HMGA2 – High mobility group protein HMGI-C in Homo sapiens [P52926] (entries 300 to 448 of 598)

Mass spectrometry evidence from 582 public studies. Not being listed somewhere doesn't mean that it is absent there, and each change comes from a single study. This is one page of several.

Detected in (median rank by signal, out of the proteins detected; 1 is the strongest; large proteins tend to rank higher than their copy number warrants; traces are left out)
  NCI-H2030 cells | #3300 of 5000 (1 study)
  ovarian carcinoma | #3100 of 4400 (1 study)
  293T cells | #4000 of 7600 (1 study)
  A549-ACE2 cells (Homo sapiens with Severe acute respiratory syndrome coronavirus 2) | #3500 of 5700 (1 study)
  293T cells (Homo sapiens with Severe acute respiratory syndrome coronavirus 2) | #4100 of 7600 (1 study)
  liver sinusoidal endothelial cells | #3900 of 6800 (1 study)
  cancer-associated fibroblasts | #3800 of 6400 (1 study)
  NB4 cells | #3700 of 6000 (1 study)
  giant cell tumor of bone cells | #4000 of 7000 (1 study)
  A549-ACE2 cells | #3600 of 5400 (2 studies, 3500 to 3600)
  enteroids | #3900 of 6300 (1 study)
  KM12 cells | #4000 of 6700 (1 study)
  melanoma | #4200 of 7300 (1 study)
  trophectoderm-like cells | #4600 of 8600 (1 study)
  craniopharyngioma | #3700 of 5300 (1 study)
  GP2d cells | #4300 of 6700 (1 study)
  SKOV3-IP1 cells | #4200 of 6300 (1 study)
  osteoblasts | #4400 of 7100 (1 study)
  hepatic stellate cells | #4200 of 6400 (1 study)
  THP-1 macrophages (Homo sapiens with Vaccinia virus) | #4500 of 7200 (1 study)
  renal proximal tubular epithelial cells | #4600 of 7500 (1 study)
  HFFF2 cells (Homo sapiens with Human betaherpesvirus 5) | #4400 of 6800 (1 study)
  CD34+ hematopoietic stem/progenitor cells | #4500 of 7000 (1 study)
  renal proximal tubular epithelial cells (Homo sapiens with BK polyomavirus) | #4800 of 7500 (1 study)
  SH-SY5Y cells | #5100 of 8400 (1 study)
  lung | #5200 of 8800 (1 study)
  placenta barrier model | #4700 of 7000 (1 study)
  MFM223 and MDA-MB-231 cells | #4700 of 6900 (1 study)
  OV81.2 cells | #4800 of 7200 (1 study)
  urothelial cells | #4900 of 7500 (1 study)
  LM2 cells | #4900 of 7400 (1 study)
  urothelial cells (Homo sapiens with BK polyomavirus) | #5000 of 7500 (1 study)
  MEL202 R625G-DEG cells | #5200 of 7900 (1 study)
  SEM cells | #5300 of 8100 (1 study)
  MCF7 cells | #5600 of 8200 (2 studies, 5200 to 6000)

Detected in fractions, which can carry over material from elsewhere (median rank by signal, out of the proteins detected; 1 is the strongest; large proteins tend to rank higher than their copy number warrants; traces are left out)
  kidney organoids, extracellular matrix | #29 of 3500 (1 study)
  H9 embryonic stem cells, acid extractome | #6 of 110 (1 study)
  iPSC-derived cardiac fibroblast matrix, decellularized extracellular matrix | #78 of 5700 (1 study)
  MDA-MB-231 cells, perchloric acid-soluble fraction | #48 of 540 (1 study)
  engineered vascular tissue, ECM-enriched extract (guanidine) | #260 of 7800 (1 study)
  UL3 cells, acid-soluble proteins | #60 of 340 (1 study)
  H1299 cells, nuclear inclusions | #210 of 3300 (1 study)
  iPSC-derived motor neurons, synaptosomes | #220 of 3300 (1 study)
  blood vessel organoids, secretome | #110 of 510 (1 study)
  kidney organoids, cellular fraction | #370 of 4100 (1 study)
  coronary artery endothelial cells, nucleus | #200 of 1200 (1 study)
  MDA-MB-231 cells, mitochondria | #270 of 2100 (1 study)
  MCF-12F cells, mitochondria | #280 of 2100 (1 study)
  RPE-1 cells, cell-derived extracellular matrix | #220 of 1200 (1 study)
  MDA-MB-231 cells, nucleus | #430 of 4600 (1 study)
  THP-1 macrophages, culture medium | #300 of 1200 (1 study)
  SW480 cells, culture medium | #680 of 5100 (1 study)
  foreskin fibroblasts, cytoplasm | #860 of 5900 (1 study)
  AC16 cells, extracellular vesicles | #530 of 2000 (1 study)
  HEK293F cells, nucleus | #870 of 5100 (1 study)
  KBM-7 cells, chromatin | #730 of 3200 (1 study)
  HCT116 cells, membranes | #630 of 2400 (1 study)
  U2OS cells, chromatin | #1000 of 4400 (2 studies, 840 to 1200)
  NCCIT cells, membranes | #890 of 3400 (1 study)
  lung cancer cell lines, culture medium | #990 of 4100 (1 study)
  RPE1 cells, chromatin | #1100 of 4600 (1 study)
  colorectal cancer cell lines, culture medium | #1000 of 4100 (1 study)
  cancer-associated fibroblasts, culture medium | #1100 of 4100 (1 study)
  HBEC34-KT cells, culture medium | #1400 of 5000 (1 study)
  engineered vascular tissue, soluble extract | #1900 of 8100 (1 study)
  fibroblasts, nucleus (Homo sapiens with Murine respirovirus) | #1800 of 6600 (1 study)
  fibroblasts, nucleus | #1900 of 6600 (1 study)

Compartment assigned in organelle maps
  nucleus | NCI-H1975 cells, NCI-H2009 cells, U2OS cells, HEK293 cells, iNeurons
  chromatin | A549 cells

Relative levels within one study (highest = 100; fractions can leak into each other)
  upper aerodigestive tract cancer cell lines 100, liver cancer cell lines 92, thyroid cancer cells 73, soft tissue cancer cell lines 67, down to haematopoietic and lymphoid cancer cell lines 5
  CAL-51 cells 100, HCC1143 cells 14, SUM149PT cells 5, HCC1419 cells 4, down to T47D cells 3
  MDA-MB-231 cells 100, SUM185PE cells 56, BT-549 cells 32, HCC1937 cells 16, down to MDA-MB-453 cells 6
  neural progenitor cells 100, cortical neurons 42, induced pluripotent stem cells 5
  embryoid bodies 100, induced pluripotent stem cells 30, foreskin fibroblasts 30
  induced pluripotent stem cells 100, RKO cells 24, HT-29 cells 12
  embryoid bodies 100, embryonic stem cells 41, foreskin fibroblasts 38
  A375 cells 100, G-361 cells 99, RPMI-7951 cells 38, SK-MEL-1 cells 23, down to SK-MEL-3 cells 9
  SEM cells 100, NALM-16 cells 75, KARPAS-45 cells 71, ALL-SIL cells 61, down to P12-ICHIKAWA cells 2
  TT cells 100, KYSE-270 cells 88, SU.86.86 cells 48
  HEK293T cells 100, CAL-33 cells 71, SK-N-AS cells 21
  HCT116 cells 100, RPE1 cells 95, HEK293T cells 60, U2OS cells 42
  HLE cells 100, HLF cells 79, SNU-182 cells 46, HepG2 cells 36, down to HuH-1 cells 1
  LPS141 cells 100, SK-MEL-147 cells 12, SK-MEL-2 cells 10, A431 cells 9, down to NCI-H2030 cells 1
  PANC-1 cells 100, AsPC-1 cells 47, SW1990 cells 29, HPAC cells 13, down to Panc 10.05 cells 13
  HLE cells 100, HLF cells 78, SNU-182 cells 46, HepG2 cells 36, down to HuH-1 cells 1
  NCI-H23 cells culture medium 100, NCI-H1975 cells culture medium 23
  astrocytes 100, GIN8 cells 11, GIN28 cells 2, GIN31 cells 1
  A2780 cells 100, JHOC-5 cells 39, IGROV1 cells 31, NIH:OVCAR-3 cells 16, down to OVSAHO cells 2
  fractions of neural stem cells: nucleus 100, whole 4, cytosol 1

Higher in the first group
  auranofin vs untreated control — human A375 melanoma cells — 1.7× (n=3)
  riboflavin-deficient vs 1 µM riboflavin medium, 144 h — human A375 melanoma cells — 2.2× (n=5)
  CR-1-31-B (10 nM, 36 h) vs DMSO — human A375 melanoma cells — 1.5× (n=4)
  PRDX6 knockdown vs control siRNA — human A549 lung carcinoma cells — 1.8× (n=3)
  doxycycline-induced EWSR1-FLI1 knockdown vs untreated — human A673 Ewing sarcoma cells with doxycycline-inducible EWSR1-FLI1 shRNA — 1.9× (n=3)
  triciribine (6 h) vs DMSO (6 h) — human ALL-SIL T-cell acute lymphoblastic leukemia cells — 1.3× (n=4)
  SARS-CoV-2 infection vs mock — primary human brain astrocytes cultured from healthy cortical tissue — 3× (n=3)
  HIV-1 and SARS-CoV-2 co-infection vs mock — primary human brain astrocytes cultured from healthy cortical tissue — 3.2× (n=3)
  RS-35d (20 µM, 24 h) vs DMSO vehicle — human BxPC-3 pancreatic ductal adenocarcinoma cells — 1.7× (n=3)
  p62 knockdown vs control shRNA — cultured human cancer cells carrying mutant p53 R273H — 1.7× (n=2)
  p53 and p62 double knockdown vs control shRNA — cultured human cancer cells carrying mutant p53 R273H — 2× (n=2)
  Torin plus CK2 inhibitor vs Torin alone — cultured human cells (FamC set) — 2× (n=4)
  Torin vs DMSO — cultured human cells (FamB set) — 1.4× (n=4)
  conversion into adipocyte-like cells vs non-converted fibroblasts — normal human dermal fibroblasts cultured in vitro — 2.6× (n=6)
  embryoid bodies vs iPSCs — embryoid bodies differentiated from human hi12 iPSCs vs human hi12 induced pluripotent stem cells — 3.2× (n=3)
  embryoid body differentiation vs undifferentiated stem cells — embryoid bodies differentiated from human H9 embryonic stem cells vs human H9 embryonic stem cells — 2.4× (n=3)
  embryoid body differentiation vs undifferentiated stem cells — embryoid bodies differentiated from human HS980 embryonic stem cells vs human HS980 embryonic stem cells — 1.7× (n=3)
  doxycycline-induced EWSR1-FLI1 knockdown vs untreated — human EW-1 Ewing sarcoma cells with doxycycline-inducible EWSR1-FLI1 shRNA — 2.1× (n=3)
  doxycycline-induced EWSR1-FLI1 knockdown vs untreated — human EW-22 Ewing sarcoma cells with doxycycline-inducible EWSR1-FLI1 shRNA — 1.6× (n=3)
  doxycycline-induced EWSR1-ERG knockdown vs untreated — human EW-3 Ewing sarcoma cells with doxycycline-inducible EWSR1-ERG shRNA — 2× (n=3)
  invasive carcinoma vs FOXJ1-negative epithelium — laser-microdissected epithelial cells from human fallopian tube lesions and high-grade serous carcinoma — 2.5× (n=6)
  HSV-1 infection 36 h vs 0 h — human gingival fibroblasts cultured in vitro — 2.1× (n=3)
  HSV-1 infection 48 h vs 0 h — human gingival fibroblasts cultured in vitro — 1.8× (n=3)
  HSV-1 infection 72 h vs 0 h — human gingival fibroblasts cultured in vitro — 2.8× (n=3)
  miR-195-5p mimic vs negative control mimic — human HCT116 colorectal cancer cells — 2.6× (n=3)
  miR-497-5p mimic vs negative control mimic — human HCT116 colorectal cancer cells — 4.5× (n=3)
  CB039 (24 h) vs DMSO — human HCT-116 colon cancer cells — 2.2× (n=4)
  CB093 (24 h) vs DMSO — human HCT-116 colon cancer cells — 2.1× (n=4)
  CSC-enriched spheroids in serum-free 3D culture vs adherent parental cells in serum-containing medium — human HCT116 colorectal cancer cells — 4.7× (n=3)
  MRPS27 knockout vs wild type — human HEK293 cells — 1.6× (n=4)
  HA-tagged Orf9b expression vs mock, in TOM70 knockdown cells — human HEK293 cells grown on galactose medium — 1.9× (n=4)
  chronic heat stress 39 °C for 1 day vs 37 °C, wild type — human HEK293T cells — 2× (n=3)
  chronic heat stress 39 °C for 4 days vs 37 °C, wild type — human HEK293T cells — 1.9× (n=3)
  chronic heat stress 39 °C for 1 day vs 37 °C, Hsp90α knockout — human HEK293T cells — 1.8× (n=3)
  chronic heat stress 39 °C for 4 days vs 37 °C, Hsp90α knockout — human HEK293T cells — 1.6× (n=3)
  chronic heat stress 39 °C for 4 days vs 37 °C, Hsp90β knockout — human HEK293T cells — 1.5× (n=3)
  cPDS vs untreated — human HEK293T cells — 1.6× (n=5)
  PNPLA3-I148M vs wild-type PNPLA3 — human Hep3B hepatoma cells with endogenous PNPLA3 (HiBiT-tagged) — 2.6× (n=8)
  PNPLA3-I148M vs wild-type PNPLA3, both treated with oleic acid for 16 h — human Hep3B hepatoma cells with endogenous PNPLA3 (HiBiT-tagged) — 1.9× (n=8)
  HNF4A DNA-binding domain deletion vs wild type, at day 9 — hepatic progenitor cells (day 9 of differentiation) derived from human embryonic stem cells — 7.3× (n=4)
  venetoclax-azacitidine resistant subline vs parental — human HL-60 acute myeloid leukemia cells — 3.1× (n=4)
  Torin2 (24 h) vs DMSO — human HMC3 microglial cells — 1.6× (n=3)
  miR-940 overexpression vs control pre-miR transfection — human HT-1080 fibrosarcoma cells — 3.6× (n=4)
  PRDX6 siRNA vs non-targeting siRNA, in senescent cells — ionizing radiation-induced senescent human hTERT RPE-1 cells — 2.6× (n=8)
  replicative senescent vs proliferative — NP-40-insoluble fraction of human IMR90 lung fibroblasts — 3× (n=4)
  replicative senescent vs proliferative, both ATP-supplemented — NP-40-insoluble fraction of human IMR90 lung fibroblasts — 3.9× (n=4)
  replicative senescent vs proliferative — NP-40-soluble fraction of human IMR90 lung fibroblasts — 2.8× (n=4)
  replicative senescent vs proliferative — total lysate of human IMR90 lung fibroblasts — 2.1× (n=4)
  Inflachromene (5 days) vs untreated — proliferative early-passage human IMR90 lung fibroblasts — 3× (n=3)
  hydrogen peroxide (2 h, lysed 24 h later) vs untreated — proliferative early-passage human IMR90 lung fibroblasts — 2× (n=3)
  replicative senescence vs proliferative cells — human IMR90 lung fibroblasts — 2× (n=4)
  replicative senescence vs proliferative — human IMR90 lung fibroblasts — 1.7× (n=4)
  replicative senescence vs proliferative, both treated with 8 uM Bortezomib for 4 h — human IMR90 lung fibroblasts — 1.6× (n=4)
  induced hepatocytes vs iPSCs, both control — induced hepatocytes differentiated from human iPSCs in culture vs human induced pluripotent stem cells — 2.2× (n=5)
  CCPG1 loss added to FAM134A/B/C and TEX264 quadruple knockout (quintuple vs quadruple knockout) — day-12 induced neurons derived from human H9 embryonic stem cells — 1.4× (n=3)
  penta ER-phagy receptor knockout vs wild type — human H9 embryonic stem cell-derived induced neurons at day 20 of differentiation — 1.6× (n=4)
  iPSC 201B7 vs parental dermal fibroblasts — human induced pluripotent stem cells 201B7 vs human dermal fibroblasts HDF1388 in culture — 1.9× (n=3)
  day 17 of differentiation vs day 0 — human induced pluripotent stem cells differentiated into keratinocytes in culture — 4.9× (n=5)
  day 7 of differentiation vs day 0 iPSCs — human Ff-I01 iPSCs differentiated into hepatocyte-like cells in 2D culture — 1.4× (n=3)
  day 11 of differentiation vs day 0 iPSCs — human Ff-I01 iPSCs differentiated into hepatocyte-like cells in 2D culture — 1.7× (n=3)